## GNMT – Glycine N-methyltransferase, Homo sapiens

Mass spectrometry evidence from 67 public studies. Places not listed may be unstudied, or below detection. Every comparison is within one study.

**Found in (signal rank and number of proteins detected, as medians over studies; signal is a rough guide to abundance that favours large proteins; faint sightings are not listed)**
  primary hepatocytes; #320 of 4900 (3 studies, 220 to 350)
  liver; #400 of 4700 (19 studies, middle half 360 to 570)
  exocrine pancreas; #460 of 5800 (2 studies, 410 to 500)
  hepatocytes; #490 of 3500 (7 studies, 220 to 780)
  bile; #460 of 2000 (2 studies, 430 to 480)
  blood; #360 of 950 (1 study)
  metastatic pancreatic ductal adenocarcinoma tumor; #1200 of 7000 (1 study)
  pancreas; #740 of 2600 (5 studies, 150 to 2400)
  sperm; #1000 of 4000 (5 studies, 760 to 2100)
  liver spheroids; #1100 of 3700 (2 studies, 710 to 1600)
  semen; #900 of 1800 (1 study)
  hepatocyte spheroids; #1300 of 3200 (3 studies, 460 to 1300)
  thrombus; #1300 of 2300 (1 study)
  pancreatic islets; #1800 of 4700 (3 studies, 1400 to 2000)
  HepaRG cells; #1300 of 2200 (3 studies, 980 to 1500)
  exocrine pancreas parenchyma; #1400 of 2500 (1 study)
  pancreatic stroma; #2300 of 5300 (1 study)
  breast; #3000 of 7300 (1 study)
  pancreatic tumor; #3300 of 8200 (2 studies, 2900 to 3700)
  liver metastasis; #4200 of 7000 (1 study)
  T47D cells; #4400 of 6900 (1 study)
  myocardium; #4200 of 6000 (1 study)
  LNCaP cells; #5800 of 8800 (1 study)

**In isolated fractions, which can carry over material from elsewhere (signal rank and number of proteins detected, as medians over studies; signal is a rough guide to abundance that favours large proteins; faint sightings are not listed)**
  liver, mitochondria; #110 of 480 (1 study)
  liver, S9 fraction; #210 of 850 (1 study)
  liver, RIPA-soluble fraction; #340 of 2200 (1 study)
  primary hepatocytes, culture medium; #230 of 870 (1 study)
  seminal plasma, extracellular vesicles; #480 of 2200 (1 study)
  liver, low-speed pellet; #930 of 3600 (1 study)
  liver, microsomes; #1100 of 3800 (1 study)

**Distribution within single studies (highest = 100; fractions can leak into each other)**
  hepatocytes 100, Kupffer cells 4

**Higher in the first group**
  20 µM E2 vs untreated — human BT474 breast cancer cells — 2.2-fold (n=4)
  serum-free substitute vs fetal bovine serum at seeding, 3 weeks culture — 3D spheroids of primary human hepatocytes — 1.5-fold (n=4)
  10 nM R1881 vs ethanol vehicle — human LNCaP cells grown in charcoal-stripped serum medium — quantified only in R1881 (n=3)
  1 nM R1881 for 28 h vs DMSO — human VCaP prostate cancer cells after 2 days in hormone-deprived medium — 4.5-fold (n=3)

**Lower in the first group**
  neoplastic parenchyma vs histologically healthy acinar parenchyma — microdissected parenchymal regions of pancreas from pancreatic ductal adenocarcinoma patients — 20-fold (n=9)
  middle-dose deoxynivalenol vs DMSO vehicle — differentiated human HepaRG hepatocyte-like cells — 3.6-fold (n=4)
  high-dose deoxynivalenol vs DMSO vehicle — differentiated human HepaRG hepatocyte-like cells — quantified only in DMSO control (n=4)
  two weeks vs one week in culture, untreated — 3D spheroids of primary human hepatocytes — 1.9-fold (n=3)
  PRMT6 knockout vs none, both in JMJD5 knockout cells — human HepG2 cells — quantified only in JMJD5 KO (n=3)
  iPSC 201B7 vs parental dermal fibroblasts — human induced pluripotent stem cells 201B7 vs human dermal fibroblasts HDF1388 in culture — quantified only in Fibroblasts (n=3)
  hepatocellular carcinoma tumor vs adjacent non-tumor tissue — liver tissue from patients with hepatocellular carcinoma — 10-fold (n=124)
  hepatocellular carcinoma tumor vs matched adjacent non-tumor tissue — liver tissue of hepatocellular carcinoma patients — 14-fold (n=8)
  lymphocyte-rich hepatocellular carcinoma vs adjacent normal tissue — formalin-fixed paraffin-embedded liver tissue from patients with hepatocellular carcinoma — 2.4-fold (n=13)
  hepatocellular carcinoma tumor vs adjacent non-tumorous liver — immune cell-depleted cell pellets (tumor, hepatocyte and stromal cells) from liver tissue of patients with hepatocellular carcinoma — 28-fold (n=29)
  severe alcohol-related hepatitis vs healthy liver — RIPA-soluble protein fraction of human liver tissue — 27-fold (n=11)
  severe alcohol-related hepatitis vs alcohol-related cirrhosis — RIPA-soluble protein fraction of human liver tissue — 15-fold (n=12)
  hepatocellular carcinoma vs healthy liver — liver biopsies from adults — 43-fold (n=3)
  acinar cell carcinoma vs normal — formalin-fixed paraffin-embedded pancreas tissue from people — 14-fold (n=9)
  pancreatoblastoma vs normal — formalin-fixed paraffin-embedded pancreas tissue from people — 43-fold (n=9)
  pancreatic ductal adenocarcinoma vs normal — formalin-fixed paraffin-embedded pancreas tissue from people — 25-fold (n=9)

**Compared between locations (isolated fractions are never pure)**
  hepatic stellate cells vs hepatocytes — Homo sapiens — quantified only in Hepatocytes (n=3)
  liver sinusoidal endothelial cells vs hepatocytes — Homo sapiens — quantified only in Hepatocytes (n=3)
  ductal organoids vs exocrine tissue — Homo sapiens — quantified only in Exocrine tissue (n=2)
  islets vs exocrine tissue, non-pregnant — Homo sapiens — 7.1-fold lower (n=6)